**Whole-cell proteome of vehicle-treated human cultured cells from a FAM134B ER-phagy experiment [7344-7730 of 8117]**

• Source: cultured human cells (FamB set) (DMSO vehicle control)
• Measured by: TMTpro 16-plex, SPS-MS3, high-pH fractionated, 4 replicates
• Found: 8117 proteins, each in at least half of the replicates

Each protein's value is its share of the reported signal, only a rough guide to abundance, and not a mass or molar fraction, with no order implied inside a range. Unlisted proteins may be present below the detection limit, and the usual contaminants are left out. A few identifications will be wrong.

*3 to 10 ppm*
• AADAT, Kynurenine/alpha-aminoadipate aminotransferase, mitochondrial
• ABCA2, ATP-binding cassette sub-family A member 2
• ABITRAM, Protein Abitram
• ABTB1, Ankyrin repeat and BTB/POZ domain-containing protein 1
• ACAD11, Acyl-CoA dehydrogenase family member 11
• ACOT4, Peroxisomal succinyl-coenzyme A thioesterase
• ACTBL2, Beta-actin-like protein 2
• ADIPOR1, Adiponectin receptor protein 1
• ALDH1A2, Retinal dehydrogenase 2
• ALKBH3, Alpha-ketoglutarate-dependent dioxygenase alkB homolog 3
• ALKBH7, Alpha-ketoglutarate-dependent dioxygenase alkB homolog 7, mitochondrial
• AMACR, Alpha-methylacyl-CoA racemase
• ANGEL1, Protein angel homolog 1
• ANKRD30B, Ankyrin repeat domain-containing protein 30B
• ANKS3, Ankyrin repeat and SAM domain-containing protein 3
• AP1AR, AP-1 complex-associated regulatory protein
• AP3M2, AP-3 complex subunit mu-2
• AP4M1, AP-4 complex subunit mu-1
• AREL1, Apoptosis-resistant E3 ubiquitin protein ligase 1
• ARHGDIB, Rho GDP-dissociation inhibitor 2
• ARHGEF16, Rho guanine nucleotide exchange factor 16
• ARL13B, ADP-ribosylation factor-like protein 13B
• ARMC7, Armadillo repeat-containing protein 7
• ASB6, Ankyrin repeat and SOCS box protein 6
• ASF1B, Histone chaperone ASF1B
• ATF6, Cyclic AMP-dependent transcription factor ATF-6 alpha
• ATRX, Transcriptional regulator ATRX
• B4GALT2, Beta-1,4-galactosyltransferase 2
• B4GALT5, Beta-1,4-galactosyltransferase 5
• BRI3, Membrane protein BRI3
• BRWD1, Bromodomain and WD repeat-containing protein 1
• BTBD10, BTB/POZ domain-containing protein 10
• BTBD9, BTB/POZ domain-containing protein 9
• C1orf43, Protein C1orf43
• C2CD4C, C2 calcium-dependent domain-containing protein 4C
• C3orf33, Protein C3orf33
• C6orf47, Uncharacterized protein C6orf47
• C9orf40, Uncharacterized protein C9orf40
• CACNB3, Voltage-dependent L-type calcium channel subunit beta-3
• CAMK1D, Calcium/calmodulin-dependent protein kinase type 1D
• CARD10, Caspase recruitment domain-containing protein 10
• CARD19, Caspase recruitment domain-containing protein 19
• CASP9, Caspase-9
• CBARP, Voltage-dependent calcium channel beta subunit-associated regulatory protein
• CBLB, E3 ubiquitin-protein ligase CBL-B
• CC2D2A, Coiled-coil and C2 domain-containing protein 2A
• CCDC28A, Coiled-coil domain-containing protein 28A
• CCDC69, Coiled-coil domain-containing protein 69
• CCDC82, Coiled-coil domain-containing protein 82
• CCDC85B, Coiled-coil domain-containing protein 85B
• CCNE1, G1/S-specific cyclin-E1
• CDC42EP2, Cdc42 effector protein 2
• CDC6, Cell division control protein 6 homolog
• CDCA7, Cell division cycle-associated protein 7
• CDK11A, Cyclin-dependent kinase 11A
• CDK14, Cyclin-dependent kinase 14
• CDKN1A, Cyclin-dependent kinase inhibitor 1
• CDR2, Cerebellar degeneration-related protein 2
• CELSR3, Cadherin EGF LAG seven-pass G-type receptor 3
• CEP83, Centrosomal protein of 83 kDa
• CFAP418, Cilia- and flagella-associated protein 418
• CHST4, Carbohydrate sulfotransferase 4
• CIAO2A, Cytosolic iron-sulfur assembly component 2A
• CLCN6, H(+)/Cl(-) exchange transporter 6
• CLDN1, Claudin-1
• CLK4, Dual specificity protein kinase CLK4
• CLN6, Ceroid-lipofuscinosis neuronal protein 6
• CLUAP1, Clusterin-associated protein 1
• CNST, Consortin
• CNTN1, Contactin-1
• COA8, Cytochrome c oxidase assembly factor 8
• COL2A1, Collagen alpha-1(II) chain
• COL4A1, Collagen alpha-1(IV) chain
• COL6A3, Collagen alpha-3(VI) chain
• CRACD, Capping protein-inhibiting regulator of actin dynamics
• CRAMP1, Protein cramped-like
• CROCC2, Ciliary rootlet coiled-coil protein 2
• CSF2RA, Granulocyte-macrophage colony-stimulating factor receptor subunit alpha
• CSPP1, Centrosome and spindle pole-associated protein 1
• CTDSP2, Carboxy-terminal domain RNA polymerase II polypeptide A small phosphatase 2
• CYP4F22, Ultra-long-chain fatty acid omega-hydroxylase
• DCAF10, DDB1- and CUL4-associated factor 10
• DDHD2, Triacylglycerol hydrolase DDHD2
• DENND1A, DENN domain-containing protein 1A
• DES, Desmin
• DGAT1, Diacylglycerol O-acyltransferase 1
• DGUOK, Deoxyguanosine kinase, mitochondrial
• DIP2A, Disco-interacting protein 2 homolog A
• DISP1, Protein dispatched homolog 1
• DLC1, Rho GTPase-activating protein 7
• DLG3, Disks large homolog 3
• DPM3, Dolichol-phosphate mannosyltransferase subunit 3
• DVL1, Segment polarity protein dishevelled homolog DVL-1
• DVL3, Segment polarity protein dishevelled homolog DVL-3
• DYM, Dymeclin
• E2F3, Transcription factor E2F3
• EAF1, ELL-associated factor 1
• EBF1, Transcription factor COE1
• EFEMP1, EGF-containing fibulin-like extracellular matrix protein 1
• EIF4EBP1, Eukaryotic translation initiation factor 4E-binding protein 1
• ELF1, ETS-related transcription factor Elf-1
• ELMO1, Engulfment and cell motility protein 1
• EMC9, ER membrane protein complex subunit 9
• EMP3, Epithelial membrane protein 3
• EPN3, Epsin-3
• ERCC8, DNA excision repair protein ERCC-8
• ERF, ETS domain-containing transcription factor ERF
• ERO1B, ERO1-like protein beta
• ETNK2, Ethanolamine kinase 2
• EVA1A, Protein eva-1 homolog A
• FAAP100, Fanconi anemia core complex-associated protein 100
• FBRS, Probable fibrosin-1
• FBXL2, F-box/LRR-repeat protein 2
• FBXL8, F-box/LRR-repeat protein 8
• FBXO17, F-box only protein 17
• FBXW8, F-box/WD repeat-containing protein 8
• FBXW9, F-box/WD repeat-containing protein 9
• FERRY3, Ferry endosomal RAB5 effector complex subunit 3
• FGGY, FGGY carbohydrate kinase domain-containing protein
• FMNL2, Formin-like protein 2
• FOXC1, Forkhead box protein C1
• FOXRED2, FAD-dependent oxidoreductase domain-containing protein 2
• FXYD6, FXYD domain-containing ion transport regulator 6
• FZD7, Frizzled-7
• GALNT16, Polypeptide N-acetylgalactosaminyltransferase 16
• GATA4, Transcription factor GATA-4
• GDPGP1, GDP-D-glucose phosphorylase 1
• GINM1, Glycoprotein integral membrane protein 1
• GNAZ, Guanine nucleotide-binding protein G(z) subunit alpha
• GNG10, Guanine nucleotide-binding protein G(I)/G(S)/G(O) subunit gamma-10
• GPRASP1, G-protein coupled receptor-associated sorting protein 1
• GRAMD1A, Protein Aster-A
• GRB10, Growth factor receptor-bound protein 10
• GSTT2B, Glutathione S-transferase theta-2B
• HABP2, Factor VII-activating protease
• HAGHL, Hydroxyacylglutathione hydrolase-like protein
• HECA, Headcase protein homolog
• HIVEP1, Zinc finger protein 40
• HLA-F, HLA class I histocompatibility antigen, alpha chain F
• HOMER2, Homer protein homolog 2
• HOXC9, Homeobox protein Hox-C9
• HPSE, Heparanase
• IFI27L2, Interferon alpha-inducible protein 27-like protein 2
• IFI30, Gamma-interferon-inducible lysosomal thiol reductase
• IFITM3, Interferon-induced transmembrane protein 3
• IGF2BP1, Insulin-like growth factor 2 mRNA-binding protein 1
• IKZF5, Zinc finger protein Pegasus
• IL10RB, Interleukin-10 receptor subunit beta
• IL13RA1, Interleukin-13 receptor subunit alpha-1
• INAFM2, Putative transmembrane protein INAFM2
• INO80C, INO80 complex subunit C
• ITFG1, T-cell immunomodulatory protein
• ITGBL1, Integrin beta-like protein 1
• ITPK1, Inositol-tetrakisphosphate 1-kinase
• ITPKA, Inositol-trisphosphate 3-kinase A
• ITPRIPL2, Inositol 1,4,5-trisphosphate receptor-interacting protein-like 2
• JPH3, Junctophilin-3
• KCTD15, BTB/POZ domain-containing protein KCTD15
• KIAA0586, Protein TALPID3
• KIF26A, Kinesin-like protein KIF26A
• KLHL36, Kelch-like protein 36
• KMT5B, Histone-lysine N-methyltransferase KMT5B
• KMT5C, Histone-lysine N-methyltransferase KMT5C
• KYAT1, Kynurenine--oxoglutarate transaminase 1
• LARGE1, Xylosyl- and glucuronyltransferase LARGE1
• LIMD2, LIM domain-containing protein 2
• LIN52, Protein lin-52 homolog
• LRP8, Low-density lipoprotein receptor-related protein 8
• LSM1, U6 snRNA-associated Sm-like protein LSm1
• LSM11, U7 snRNA-associated Sm-like protein LSm11
• LTBP3, Latent-transforming growth factor beta-binding protein 3
• LYRM2, LYR motif-containing protein 2
• MAP2, Microtubule-associated protein 2
• MAP3K6, Mitogen-activated protein kinase kinase kinase 6
• MAPKAPK5, MAP kinase-activated protein kinase 5
• MBIP, MAP3K12-binding inhibitory protein 1
• MCOLN1, Mucolipin-1
• MCRIP2, MAPK regulated corepressor interacting protein 2
• MDFIC, MyoD family inhibitor domain-containing protein
• MDK, Midkine
• MDM2, E3 ubiquitin-protein ligase Mdm2
• MED19, Mediator of RNA polymerase II transcription subunit 19
• MFSD4B, Sodium-dependent glucose transporter 1
• MFSD5, Molybdate-anion transporter
• MINDY1, Ubiquitin carboxyl-terminal hydrolase MINDY-1
• MLLT10, Protein AF-10
• MLYCD, Malonyl-CoA decarboxylase, mitochondrial
• MMACHC, Cyanocobalamin reductase / alkylcobalamin dealkylase
• MMP2, 72 kDa type IV collagenase
• MT1F, Metallothionein-1F
• MT1L, Metallothionein-1L
• MTBP, Mdm2-binding protein
• MYO10, Unconventional myosin-X
• MYRF, Myelin regulatory factor
• MYSM1, Deubiquitinase MYSM1
• NAB1, NGFI-A-binding protein 1
• NADSYN1, Glutamine-dependent NAD(+) synthetase
• NAPB, Beta-soluble NSF attachment protein
• NAT1, Arylamine N-acetyltransferase 1
• NFATC3, Nuclear factor of activated T-cells, cytoplasmic 3
• NFKBIA, NF-kappa-B inhibitor alpha
• NHLRC3, NHL repeat-containing protein 3
• NHSL1, NHS-like protein 1
• NLGN2, Neuroligin-2
• NME4, Nucleoside diphosphate kinase, mitochondrial
• NOTCH1, Neurogenic locus notch homolog protein 1
• NPRL3, GATOR1 complex protein NPRL3
• NRXN2, Neurexin-2
• NRXN3, Neurexin-3
• NXT1, NTF2-related export protein 1
• OGG1, N-glycosylase/DNA lyase
• ORMDL1, ORM1-like protein 1
• ORMDL3, ORM1-like protein 3
• OSBPL1A, Oxysterol-binding protein-related protein 1
• PACC1, Proton-activated chloride channel
• PANK3, Pantothenate kinase 3
• PAQR7, Membrane progestin receptor alpha
• PCDHB5, Protocadherin beta-5
• PCGF1, Polycomb group RING finger protein 1
• PCTP, Phosphatidylcholine transfer protein
• PDCD7, Programmed cell death protein 7
• PDE10A, cAMP and cAMP-inhibited cGMP 3',5'-cyclic phosphodiesterase 10A
• PDE6D, Retinal rod rhodopsin-sensitive cGMP 3',5'-cyclic phosphodiesterase subunit delta
• PEAR1, Platelet endothelial aggregation receptor 1
• PEX13, Peroxisomal membrane protein PEX13
• PGBD3, PiggyBac transposable element-derived protein 3
• PIK3AP1, Phosphoinositide 3-kinase adapter protein 1
• PITPNC1, Cytoplasmic phosphatidylinositol transfer protein 1
• PITPNM1, Membrane-associated phosphatidylinositol transfer protein 1
• PLEKHF2, Pleckstrin homology domain-containing family F member 2
• PLEKHG2, Pleckstrin homology domain-containing family G member 2
• PLEKHH3, Pleckstrin homology domain-containing family H member 3
• PLPP3, Phospholipid phosphatase 3
• PLSCR3, Phospholipid scramblase 3
• PMAIP1, Phorbol-12-myristate-13-acetate-induced protein 1
• PNMA1, Paraneoplastic antigen Ma1
• POFUT2, GDP-fucose protein O-fucosyltransferase 2
• POLI, DNA polymerase iota
• POMP, Proteasome maturation protein
• PORCN, Protein-serine O-palmitoleoyltransferase porcupine
• PPCDC, Phosphopantothenoylcysteine decarboxylase
• PPP1R11, E3 ubiquitin-protein ligase PPP1R11
• PPP3CC, Serine/threonine-protein phosphatase 2B catalytic subunit gamma isoform
• PRAG1, Inactive tyrosine-protein kinase PRAG1
• PRDM15, PR domain zinc finger protein 15
• PRICKLE3, Prickle planar cell polarity protein 3
• PRMT6, Protein arginine N-methyltransferase 6
• PRXL2B, Prostamide/prostaglandin F synthase
• PTDSS2, Phosphatidylserine synthase 2
• PTPN21, Tyrosine-protein phosphatase non-receptor type 21
• PUDP, Pseudouridine-5'-phosphatase
• PUSL1, tRNA pseudouridine synthase-like 1
• R3HDM4, R3H domain-containing protein 4
• RAB11FIP4, Rab11 family-interacting protein 4
• RAB3IP, Rab-3A-interacting protein
• RAB4B, Ras-related protein Rab-4B
• RAB6D, Ras-related protein Rab-6D
• RAB9B, Ras-related protein Rab-9B
• REEP2, Receptor expression-enhancing protein 2
• RFFL, E3 ubiquitin-protein ligase rififylin
• RFX7, DNA-binding protein RFX7
• RGP1, RAB6A-GEF complex partner protein 2
• RGS3, Regulator of G-protein signaling 3
• RHOQ, Rho-related GTP-binding protein RhoQ
• RMI2, RecQ-mediated genome instability protein 2
• RNF11, RING finger protein 11
• RNF126, E3 ubiquitin-protein ligase RNF126
• RNF149, E3 ubiquitin-protein ligase RNF149
• RNF167, E3 ubiquitin-protein ligase RNF167
• RNF181, E3 ubiquitin-protein ligase RNF181
• RNF26, E3 ubiquitin-protein ligase RNF26
• RPL26L1, Ribosomal protein uL24-like
• RPL36AL, Ribosomal protein eL42-like
• RPP21, Ribonuclease P protein subunit p21
• RRAD, GTP-binding protein RAD
• RTL8B, Retrotransposon Gag-like protein 8B
• RUNX2, Runt-related transcription factor 2
• RUSC2, AP-4 complex accessory subunit RUSC2
• SDCCAG8, Serologically defined colon cancer antigen 8
• SELENOT, Thioredoxin reductase-like selenoprotein T
• SEMA6B, Semaphorin-6B
• SH2B1, SH2B adapter protein 1
• SH3RF2, E3 ubiquitin-protein ligase SH3RF2
• SHFL, Shiftless antiviral inhibitor of ribosomal frameshifting protein
• SIRT5, NAD-dependent protein deacylase sirtuin-5, mitochondrial
• SLC17A5, Sialin
• SLC25A21, Mitochondrial 2-oxodicarboxylate carrier
• SLC25A23, Mitochondrial adenyl nucleotide antiporter SLC25A23
• SLC25A28, Mitoferrin-2
• SLC25A33, Solute carrier family 25 member 33
• SLC2A12, Solute carrier family 2, facilitated glucose transporter member 12
• SLC38A1, Sodium-coupled neutral amino acid symporter 1
• SLC39A1, Zinc transporter ZIP1
• SLC44A2, Choline transporter-like protein 2
• SLC4A8, Electroneutral sodium bicarbonate exchanger 1
• SLC6A8, Sodium- and chloride-dependent creatine transporter 1
• SLC8A2, Sodium/calcium exchanger 2
• SLF2, SMC5-SMC6 complex localization factor protein 2
• SMIM7, Small integral membrane protein 7
• SMURF1, E3 ubiquitin-protein ligase SMURF1
• SNRNP48, U11/U12 small nuclear ribonucleoprotein 48 kDa protein
• SNTB1, Beta-1-syntrophin
• SP140L, Nuclear body protein SP140-like protein
• SPANXB1, Sperm protein associated with the nucleus on the X chromosome B1
• SPATA2L, Spermatogenesis-associated protein 2-like protein
• SPIN3, Spindlin-3
• SPPL2B, Signal peptide peptidase-like 2B
• SPTB, Spectrin beta chain, erythrocytic
• ST3GAL2, CMP-N-acetylneuraminate-beta-galactosamide-alpha-2,3-sialyltransferase 2
• STARD9, StAR-related lipid transfer protein 9
• STK11, Serine/threonine-protein kinase STK11
• STK16, Serine/threonine-protein kinase 16
• STK35, Serine/threonine-protein kinase 35
• SVBP, Small vasohibin-binding protein
• TBC1D22B, TBC1 domain family member 22B
• TCEA2, Transcription elongation factor A protein 2
• TCEANC2, Transcription elongation factor A N-terminal and central domain-containing protein 2
• TCF7L2, Transcription factor 7-like 2
• TENT4A, Terminal nucleotidyltransferase 4A
• TGFBI, Transforming growth factor-beta-induced protein ig-h3
• THSD7B, Thrombospondin type-1 domain-containing protein 7B
• THTPA, Thiamine-triphosphatase
• TIMM8A, Mitochondrial import inner membrane translocase subunit Tim8 A
• TLCD3A, TLC domain-containing protein 3A
• TLCD4, TLC domain-containing protein 4
• TLE1, Transducin-like enhancer protein 1
• TMEM160, Transmembrane protein 160
• TMEM161A, Transmembrane protein 161A
• TMEM208, Transmembrane protein 208
• TMEM231, Transmembrane protein 231
• TMEM41B, Transmembrane protein 41B
• TNFAIP3, Tumor necrosis factor alpha-induced protein 3
• TNFSF9, Tumor necrosis factor ligand superfamily member 9
• TNIP2, TNFAIP3-interacting protein 2
• TOB2, Protein Tob2
• TPGS1, Tubulin polyglutamylase complex subunit 1
• TPRA1, Transmembrane protein adipocyte-associated 1
• TRIM2, Tripartite motif-containing protein 2
• TRIM36, E3 ubiquitin-protein ligase TRIM36
• TRMT12, tRNA wybutosine-synthesizing protein 2 homolog
• TSPAN10, Tetraspanin-10
• TSPAN3, Tetraspanin-3
• TSTD1, Thiosulfate:glutathione sulfurtransferase
• TTC39C, Tetratricopeptide repeat protein 39C
• TUBAL3, Tubulin alpha chain-like 3
• TUBB8, Tubulin beta-8 chain
• TUBD1, Tubulin delta chain
• UGCG, Ceramide glucosyltransferase
• UNKL, Putative E3 ubiquitin-protein ligase UNKL
• UQCC3, Ubiquinol-cytochrome-c reductase complex assembly factor 3
• USB1, U6 snRNA phosphodiesterase 1
• USP37, Ubiquitin carboxyl-terminal hydrolase 37
• UVRAG, UV radiation resistance-associated gene protein
• VAMP2, Vesicle-associated membrane protein 2
• VCAM1, Vascular cell adhesion protein 1
• VEZT, Vezatin
• VMA22, Vacuolar ATPase assembly protein VMA22
• VPS54, Vacuolar protein sorting-associated protein 54
• WBP1L, WW domain binding protein 1-like
• WDR37, WD repeat-containing protein 37
• WWC1, Protein KIBRA
• XIRP1, Xin actin-binding repeat-containing protein 1
• YAF2, YY1-associated factor 2
• ZBTB48, Zinc finger and BTB domain-containing protein 48
• ZDHHC2, Palmitoyltransferase ZDHHC2
• ZDHHC8, Palmitoyltransferase ZDHHC8
• ZFAND1, AN1-type zinc finger protein 1
• ZFP36L2, mRNA decay activator protein ZFP36L2
• ZFP90, Zinc finger protein 90 homolog
• ZMAT3, Zinc finger matrin-type protein 3
• ZNF114, Zinc finger protein 114
• ZNF12, Zinc finger protein 12
• ZNF219, Zinc finger protein 219
• ZNF362, Zinc finger protein 362
• ZNF436, Zinc finger protein 436
• ZNF446, Zinc finger protein 446
• ZNF526, Zinc finger protein 526
• ZNF551, Zinc finger protein 551
• ZNF566, Zinc finger protein 566
• ZNF580, Zinc finger protein 580
• ZNF652, Zinc finger protein 652
• ZNF7, Zinc finger protein 7
• ZNF777, Zinc finger protein 777
• ZNF90, Zinc finger protein 90
• ZNRF2, E3 ubiquitin-protein ligase ZNRF2
• ZSCAN21, Zinc finger and SCAN domain-containing protein 21
• ZSWIM9, Uncharacterized protein ZSWIM9